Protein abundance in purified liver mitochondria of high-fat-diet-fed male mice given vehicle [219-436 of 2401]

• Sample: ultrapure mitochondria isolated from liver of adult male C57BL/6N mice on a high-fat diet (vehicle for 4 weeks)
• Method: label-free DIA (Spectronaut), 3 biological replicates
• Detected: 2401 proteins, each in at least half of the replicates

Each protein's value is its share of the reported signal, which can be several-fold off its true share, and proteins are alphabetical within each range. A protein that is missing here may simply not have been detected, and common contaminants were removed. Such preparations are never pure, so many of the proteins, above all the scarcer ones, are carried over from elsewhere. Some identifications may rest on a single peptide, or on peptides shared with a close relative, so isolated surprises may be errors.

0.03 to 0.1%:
• 2310009B15Rik – RIKEN cDNA 2310009B15 gene
• Abhd11 – sn-1-specific diacylglycerol lipase ABHD11	annotated in: mitochondrion
• Abhd14b – Protein ABHD14B
• Acad12 – Acyl-Coenzyme A dehydrogenase family, member 12
• Acad8 – Isobutyryl-CoA dehydrogenase, mitochondrial	annotated in: mitochondrion
• Acad9 – Complex I assembly factor ACAD9, mitochondrial	annotated in: mitochondrion
• Acnat1 – Acyl-coenzyme A amino acid N-acyltransferase 1	annotated in: peroxisome
• Acot12 – Acetyl-coenzyme A thioesterase	annotated in: cytoplasm and cytosol
• Acot13 – Acyl-coenzyme A thioesterase 13	annotated in: cytoplasm and cytosol
• Acot3 – Acyl-coenzyme A thioesterase 3	annotated in: peroxisome
• Acsl5 – Long-chain-fatty-acid--CoA ligase 5	annotated in: mitochondrion and endoplasmic reticulum
• Acsm2 – Acyl-coenzyme A synthetase ACSM2, mitochondrial	annotated in: mitochondrion
• Acsm3 – Acyl-coenzyme A synthetase ACSM3, mitochondrial	annotated in: mitochondrion
• Acsm5 – Acyl-coenzyme A synthetase ACSM5, mitochondrial	annotated in: mitochondrion
• Adh1 – Alcohol dehydrogenase 1	annotated in: cytoplasm
• Adhfe1 – Hydroxyacid-oxoacid transhydrogenase, mitochondrial	annotated in: mitochondrion
• Agmat – Guanidino acid hydrolase, mitochondrial	annotated in: mitochondrion
• Ak4 – Adenylate kinase 4, mitochondrial	annotated in: mitochondrion
• Alb – Albumin	annotated in: secreted
• Aldh1b1 – Aldehyde dehydrogenase X, mitochondrial	annotated in: mitochondrion
• Aldh5a1 – Succinate-semialdehyde dehydrogenase, mitochondrial	annotated in: mitochondrion
• Aldob – Fructose-bisphosphate aldolase B	annotated in: cytoplasm and cytosol
• Arg1 – Arginase-1	annotated in: cytoplasm and cytoplasmic granule
• Ass1 – Argininosuccinate synthase	annotated in: cytoplasm and cytosol
• Atad3a – ATPase family AAA domain-containing protein 3A	annotated in: mitochondrion
• Atp11c – Phospholipid-transporting ATPase 11C	annotated in: cell membrane and endoplasmic reticulum
• Atp5f1e – ATP synthase F(1) complex subunit epsilon, mitochondrial	annotated in: mitochondrion
• Atp5mc2/Atp5mc3/Atp5mc1 – ATP synthase F(0) complex subunit C2, mitochondrial	annotated in: mitochondrion
• Atp5mk – ATP synthase F(0) complex subunit k, mitochondrial	annotated in: mitochondrion
• Auh – Methylglutaconyl-CoA hydratase, mitochondrial	annotated in: mitochondrion
• Bckdha – 2-oxoisovalerate dehydrogenase subunit alpha
• Bckdhb – 2-oxoisovalerate dehydrogenase subunit beta, mitochondrial	annotated in: mitochondrion
• Ca3 – Carbonic anhydrase 3	annotated in: cytoplasm
• Ca5a – Carbonic anhydrase 5A, mitochondrial	annotated in: mitochondrion
• Canx – Calnexin	annotated in: endoplasmic reticulum and mitochondrion
• Cbr4 – 3-oxoacyl-[acyl-carrier-protein] reductase	annotated in: mitochondrion
• Cept1 – Choline/ethanolaminephosphotransferase 1	annotated in: endoplasmic reticulum and nucleus
• Ces1 – Liver carboxylesterase 1	annotated in: endoplasmic reticulum and cytoplasm
• Ces2a – Pyrethroid hydrolase Ces2a	annotated in: microsome
• Ces2b – Carboxylic ester hydrolase
• Chchd3 – MICOS complex subunit Mic19	annotated in: mitochondrion and cytoplasm
• Clpx – ATP-dependent clpX-like chaperone, mitochondrial	annotated in: mitochondrion
• Clybl – Citramalyl-CoA lyase, mitochondrial	annotated in: mitochondrion
• Coq8a – Atypical kinase COQ8A, mitochondrial	annotated in: mitochondrion
• Coq9 – Ubiquinone biosynthesis protein COQ9, mitochondrial	annotated in: mitochondrion
• Cox6a1 – Cytochrome c oxidase subunit 6A1, mitochondrial	annotated in: mitochondrion
• Cox7c – Cytochrome c oxidase subunit 7C, mitochondrial	annotated in: mitochondrion
• Cpq – Carboxypeptidase Q	annotated in: endoplasmic reticulum and Golgi
• Ctsd – Cathepsin D	annotated in: lysosome and melanosome
• Cyp1a2 – Cytochrome P450 1A2	annotated in: endoplasmic reticulum and microsome membrane
• Cyp2a5 – Cyp2a4 protein
• Cyp2c29 – Cytochrome P450 2C29	annotated in: endoplasmic reticulum and microsome membrane
• Cyp2c37 – Cytochrome P450 2C37	annotated in: endoplasmic reticulum and microsome membrane
• Cyp2c50 – Cytochrome P450 2C50	annotated in: endoplasmic reticulum and microsome membrane
• Cyp2c54 – Cytochrome P450 2C54	annotated in: endoplasmic reticulum and microsome membrane
• Cyp2d10 – Cytochrome P450 2D10	annotated in: endoplasmic reticulum and microsome membrane
• Cyp2d22 – Cytochrome P450 CYP2D22
• Cyp2f2 – Cytochrome P450 2F2	annotated in: endoplasmic reticulum and microsome membrane
• Cyp2j5 – Cytochrome P450 2J5	annotated in: endoplasmic reticulum and microsome membrane
• Dbi – Acyl-CoA-binding protein	annotated in: endoplasmic reticulum and Golgi
• Ddost – Dolichyl-diphosphooligosaccharide--protein glycosyltransferase 48 kDa subunit	annotated in: endoplasmic reticulum
• Dnaja3 – DnaJ homolog subfamily A member 3, mitochondrial	annotated in: mitochondrion and cytoplasm
• Echdc2 – Enoyl-CoA hydratase domain-containing protein 2, mitochondrial	annotated in: mitochondrion
• Echdc3 – Enoyl-CoA hydratase domain-containing protein 3, mitochondrial	annotated in: mitochondrion
• Endog – Endonuclease G, mitochondrial	annotated in: mitochondrion
• Enpep – Glutamyl aminopeptidase	annotated in: cell membrane
• Ephx1 – Epoxide hydrolase 1	annotated in: microsome membrane and endoplasmic reticulum
• Ethe1 – Persulfide dioxygenase ETHE1, mitochondrial	annotated in: cytoplasm and nucleus
• Fahd1 – Oxaloacetate tautomerase FAHD1, mitochondrial	annotated in: mitochondrion and cytoplasm
• Fam136a – Protein FAM136A
• Fam162a – Protein FAM162A	annotated in: mitochondrion
• Fech – Ferrochelatase, mitochondrial	annotated in: mitochondrion
• Fxn – Frataxin, mitochondrial	annotated in: mitochondrion and cytoplasm
• Gldc – Glycine dehydrogenase (decarboxylating), mitochondrial	annotated in: mitochondrion
• Glyctk – Glycerate kinase
• Gpd1l – Glycerol-3-phosphate dehydrogenase 1-like protein	annotated in: cytoplasm
• Gpd2 – Glycerol-3-phosphate dehydrogenase, mitochondrial	annotated in: mitochondrion
• Gpt2 – Alanine aminotransferase 2
• Grhpr – Glyoxylate reductase/hydroxypyruvate reductase
• Grpel1 – GrpE protein homolog 1, mitochondrial	annotated in: mitochondrion
• Gsta3 – Glutathione S-transferase A3	annotated in: cytoplasm
• Gstz1 – Maleylacetoacetate isomerase	annotated in: cytoplasm
• Gulo – L-gulonolactone oxidase	annotated in: microsome membrane and endoplasmic reticulum
• Hagh – Hydroxyacylglutathione hydrolase, mitochondrial	annotated in: mitochondrion and cytoplasm
• Hbb-bs – Beta-globin
• Hdhd3 – Haloacid dehalogenase-like hydrolase domain-containing protein 3
• Hebp1 – Heme-binding protein 1
• Hibch – 3-hydroxyisobutyryl-CoA hydrolase, mitochondrial	annotated in: mitochondrion
• Hsd11b1 – 11-beta-hydroxysteroid dehydrogenase 1	annotated in: endoplasmic reticulum
• Hsd3b3 – 3 beta-hydroxysteroid dehydrogenase/Delta 5-->4-isomerase type 3	annotated in: endoplasmic reticulum and mitochondrion
• Hsdl2 – Hydroxysteroid dehydrogenase-like protein 2	annotated in: peroxisome and mitochondrion
• Hyou1 – Hypoxia up-regulated protein 1	annotated in: endoplasmic reticulum
• Iars2 – Isoleucine--tRNA ligase, mitochondrial	annotated in: mitochondrion
• Idh3a – Isocitrate dehydrogenase [NAD] subunit alpha, mitochondrial	annotated in: mitochondrion
• Immt – MICOS complex subunit Mic60	annotated in: mitochondrion
• Isoc2a – Isochorismatase domain-containing protein 2A	annotated in: cytoplasm and nucleus
• Kmo – Kynurenine 3-monooxygenase	annotated in: mitochondrion
• Lactb – Serine beta-lactamase-like protein LACTB, mitochondrial	annotated in: mitochondrion
• Lactb2 – Endoribonuclease LACTB2	annotated in: mitochondrion
• Lamp2 – Lysosome-associated membrane glycoprotein 2	annotated in: lysosome and endosome membrane
• Lap3 – Cytosol aminopeptidase	annotated in: cytoplasm
• Ldha – L-lactate dehydrogenase A chain	annotated in: cytoplasm
• Letm1 – Mitochondrial proton/calcium exchanger protein	annotated in: mitochondrion
• Lman1 – Protein ERGIC-53	annotated in: endoplasmic reticulum and Golgi
• Lonp1 – Lon protease homolog, mitochondrial	annotated in: mitochondrion
• Lonp2 – Lon protease homolog 2, peroxisomal	annotated in: peroxisome
• Lrpprc – Leucine-rich PPR motif-containing protein, mitochondrial	annotated in: mitochondrion and nucleus
• Map3k19 – Mitogen-activated protein kinase kinase kinase 19
• Mavs – Mitochondrial antiviral-signaling protein	annotated in: mitochondrion and peroxisome
• Mccc1 – Methylcrotonoyl-CoA carboxylase subunit alpha, mitochondrial	annotated in: mitochondrion
• Mdh1 – Malate dehydrogenase, cytoplasmic	annotated in: cytoplasm and cytosol
• Mlycd – Malonyl-CoA decarboxylase, mitochondrial	annotated in: cytoplasm and mitochondrion
• Mpc1 – Mitochondrial pyruvate carrier 1	annotated in: mitochondrion
• Mpc2 – Mitochondrial pyruvate carrier 2	annotated in: mitochondrion
• Mpst – 3-mercaptopyruvate sulfurtransferase	annotated in: cytoplasm and mitochondrion
• Mrpl12 – Large ribosomal subunit protein bL12m	annotated in: mitochondrion
• Msra – Mitochondrial peptide methionine sulfoxide reductase	annotated in: mitochondrion and cytoplasm
• Mtch2 – Mitochondrial carrier homolog 2	annotated in: mitochondrion
• Mthfd1 – C-1-tetrahydrofolate synthase, cytoplasmic	annotated in: cytoplasm
• Mttp – Microsomal triglyceride transfer protein large subunit	annotated in: endoplasmic reticulum and Golgi
• Mup2 – Major urinary protein 2	annotated in: secreted
• Mup7 – Major urinary protein 7
• Nadk2 – NAD kinase 2, mitochondrial	annotated in: mitochondrion
• Nat8f1 – N-acetyltransferase 8F1	annotated in: membrane
• Ndufa10 – NADH dehydrogenase [ubiquinone] 1 alpha subcomplex subunit 10, mitochondrial	annotated in: mitochondrion
• Ndufa12 – NADH dehydrogenase [ubiquinone] 1 alpha subcomplex subunit 12	annotated in: mitochondrion
• Ndufa13 – NADH dehydrogenase [ubiquinone] 1 alpha subcomplex subunit 13	annotated in: mitochondrion and nucleus
• Ndufa2 – NADH dehydrogenase [ubiquinone] 1 alpha subcomplex subunit 2	annotated in: mitochondrion
• Ndufa5 – NADH dehydrogenase [ubiquinone] 1 alpha subcomplex subunit 5	annotated in: mitochondrion
• Ndufa7 – NADH dehydrogenase [ubiquinone] 1 alpha subcomplex subunit 7	annotated in: mitochondrion
• Ndufa8 – NADH dehydrogenase [ubiquinone] 1 alpha subcomplex subunit 8	annotated in: mitochondrion
• Ndufab1 – Acyl carrier protein, mitochondrial	annotated in: mitochondrion
• Ndufb11 – NADH dehydrogenase [ubiquinone] 1 beta subcomplex subunit 11, mitochondrial	annotated in: mitochondrion
• Ndufb3 – NADH dehydrogenase [ubiquinone] 1 beta subcomplex subunit 3	annotated in: mitochondrion
• Ndufb5 – NADH dehydrogenase [ubiquinone] 1 beta subcomplex subunit 5, mitochondrial	annotated in: mitochondrion
• Ndufb6 – NADH dehydrogenase [ubiquinone] 1 beta subcomplex subunit 6	annotated in: mitochondrion
• Ndufb7 – NADH dehydrogenase [ubiquinone] 1 beta subcomplex subunit 7	annotated in: mitochondrion
• Ndufb8 – NADH dehydrogenase [ubiquinone] 1 beta subcomplex subunit 8, mitochondrial	annotated in: mitochondrion
• Ndufb9 – NADH dehydrogenase [ubiquinone] 1 beta subcomplex subunit 9	annotated in: mitochondrion
• Ndufs2 – NADH dehydrogenase [ubiquinone] iron-sulfur protein 2, mitochondrial	annotated in: mitochondrion
• Ndufs3 – NADH dehydrogenase [ubiquinone] iron-sulfur protein 3, mitochondrial	annotated in: mitochondrion
• Ndufs4 – NADH dehydrogenase [ubiquinone] iron-sulfur protein 4, mitochondrial	annotated in: mitochondrion
• Ndufs5 – NADH dehydrogenase [ubiquinone] iron-sulfur protein 5	annotated in: mitochondrion
• Ndufs6 – NADH dehydrogenase [ubiquinone] iron-sulfur protein 6, mitochondrial	annotated in: mitochondrion
• Ndufs7 – NADH dehydrogenase [ubiquinone] iron-sulfur protein 7, mitochondrial	annotated in: mitochondrion
• Ndufs8 – NADH dehydrogenase [ubiquinone] iron-sulfur protein 8, mitochondrial	annotated in: mitochondrion
• Ndufv1 – NADH dehydrogenase [ubiquinone] flavoprotein 1, mitochondrial	annotated in: mitochondrion
• Ndufv2 – NADH dehydrogenase [ubiquinone] flavoprotein 2, mitochondrial	annotated in: mitochondrion
• Nfu1 – NFU1 iron-sulfur cluster scaffold homolog, mitochondrial	annotated in: mitochondrion and cytoplasm
• Nme1 – Nucleoside diphosphate kinase A	annotated in: cytoplasm and nucleus
• Nudt12 – NAD-capped RNA hydrolase NUDT12	annotated in: cytoplasm and peroxisome
• Nudt19 – Acyl-coenzyme A diphosphatase NUDT19	annotated in: peroxisome
• Ociad1 – OCIA domain-containing protein 1	annotated in: endosome
• Oxa1l – Mitochondrial inner membrane protein OXA1L	annotated in: mitochondrion
• Pccb – Propionyl-CoA carboxylase beta chain, mitochondrial	annotated in: mitochondrion
• Pdhx – Pyruvate dehydrogenase protein X component, mitochondrial	annotated in: mitochondrion
• Pdia4 – Protein disulfide-isomerase A4	annotated in: endoplasmic reticulum and melanosome
• Pex14 – Peroxisomal membrane protein PEX14	annotated in: peroxisome
• Pgrmc2 – Membrane-associated progesterone receptor component 2	annotated in: membrane and nucleus
• Plpbp – Pyridoxal phosphate homeostasis protein
• Pon1 – Serum paraoxonase/arylesterase 1	annotated in: secreted and extracellular space
• Por – NADPH--cytochrome P450 reductase	annotated in: endoplasmic reticulum
• Ppa2 – Inorganic pyrophosphatase 2, mitochondrial	annotated in: mitochondrion
• Ppia – Peptidyl-prolyl cis-trans isomerase A	annotated in: cytoplasm and secreted
• Ppif – Peptidyl-prolyl cis-trans isomerase F, mitochondrial	annotated in: mitochondrion
• Prkcsh – Glucosidase 2 subunit beta	annotated in: endoplasmic reticulum
• Prodh2 – Hydroxyproline dehydrogenase
• Psap – Prosaposin	annotated in: secreted and lysosome
• Ptgr3 – Prostaglandin reductase-3	annotated in: peroxisome
• Rdh16 – Retinol dehydrogenase 16	annotated in: endoplasmic reticulum and microsome membrane
• Rdh7 – Retinol dehydrogenase 7	annotated in: microsome and endoplasmic reticulum
• Reep6 – Receptor expression-enhancing protein 6	annotated in: endoplasmic reticulum and cytoplasmic vesicle
• Rmdn3 – Regulator of microtubule dynamics protein 3	annotated in: mitochondrion and cytoplasm
• Rpl10a – Ribosomal protein
• Rpl12 – Large ribosomal subunit protein uL11	annotated in: cytoplasm
• Rpl13 – Large ribosomal subunit protein eL13	annotated in: cytoplasm
• Rpl18 – Large ribosomal subunit protein eL18	annotated in: cytoplasm and cytosol
• Rpl19 – Large ribosomal subunit protein eL19	annotated in: cytoplasm
• Rpl23a – Large ribosomal subunit protein uL23	annotated in: cytoplasm and nucleus
• Rpl26 – Large ribosomal subunit protein uL24	annotated in: cytoplasm
• Rpl27a – Large ribosomal subunit protein uL15	annotated in: cytoplasm
• Rpl35 – Large ribosomal subunit protein uL29	annotated in: cytoplasm
• Rpl6 – Large ribosomal subunit protein eL6	annotated in: cytoplasm and cytosol
• Rpl7 – Large ribosomal subunit protein uL30	annotated in: cytoplasm
• Rpl7a – Large ribosomal subunit protein eL8	annotated in: cytoplasm
• Rpl8 – Large ribosomal subunit protein uL2	annotated in: cytoplasm
• Rplp0 – Large ribosomal subunit protein uL10	annotated in: nucleus and cytoplasm
• Rplp2 – Large ribosomal subunit protein P2
• Rpn1 – Dolichyl-diphosphooligosaccharide--protein glycosyltransferase subunit 1	annotated in: endoplasmic reticulum
• Rpn2 – Dolichyl-diphosphooligosaccharide--protein glycosyltransferase subunit 2	annotated in: endoplasmic reticulum
• Rrbp1 – Ribosome-binding protein 1	annotated in: endoplasmic reticulum
• Samm50 – Sorting and assembly machinery component 50 homolog	annotated in: mitochondrion and cytoplasm
• Serpina1b – Alpha-1-antitrypsin 1-2	annotated in: secreted
• Sfxn1 – Sideroflexin-1	annotated in: mitochondrion
• Slc25a1 – Tricarboxylate transport protein, mitochondrial	annotated in: mitochondrion
• Slc25a11 – Mitochondrial 2-oxoglutarate/malate carrier protein	annotated in: mitochondrion
• Slc27a5 – Long-chain fatty acid transport protein 5	annotated in: endoplasmic reticulum and microsome
• Sqor – Sulfide:quinone oxidoreductase, mitochondrial	annotated in: mitochondrion
• Stt3a – Dolichyl-diphosphooligosaccharide--protein glycosyltransferase subunit STT3A	annotated in: endoplasmic reticulum
• Tecr – Very-long-chain enoyl-CoA reductase	annotated in: endoplasmic reticulum
• Tf – Serotransferrin	annotated in: secreted
• Tfam – Transcription factor A, mitochondrial	annotated in: mitochondrion and nucleus
• Timm8a1 – Mitochondrial import inner membrane translocase subunit Tim8 A	annotated in: mitochondrion
• Timm8b – Mitochondrial import inner membrane translocase subunit Tim8 B	annotated in: mitochondrion
• Tmem135 – Transmembrane protein 135	annotated in: mitochondrion and peroxisome
• Tmem19 – Transmembrane protein 19	annotated in: membrane
• Tmem205 – Transmembrane protein 205	annotated in: membrane
• Tmt1b – Thiol S-methyltransferase TMT1B	annotated in: endoplasmic reticulum and lipid droplet
• Tomm70 – Mitochondrial import receptor subunit TOM70	annotated in: mitochondrion
• Txn – Thioredoxin	annotated in: nucleus and cytoplasm
• Ubb/Ubc/Rps27a/… – Polyubiquitin-B	annotated in: cytoplasm and nucleus
• Ugt2b34 – UDP-glucuronosyltransferase
• Ugt3a2 – UDP-glucuronosyltransferase 3A2	annotated in: membrane
• Uqcr10 – Cytochrome b-c1 complex subunit 9	annotated in: mitochondrion
• Vapa – Vesicle-associated membrane protein-associated protein A	annotated in: endoplasmic reticulum and cell membrane
• Vapb – Vesicle-associated membrane protein-associated protein B	annotated in: endoplasmic reticulum
• Vdac2 – Non-selective voltage-gated ion channel VDAC2	annotated in: mitochondrion and membrane
• Vwa8 – von Willebrand factor A domain-containing protein 8	annotated in: mitochondrion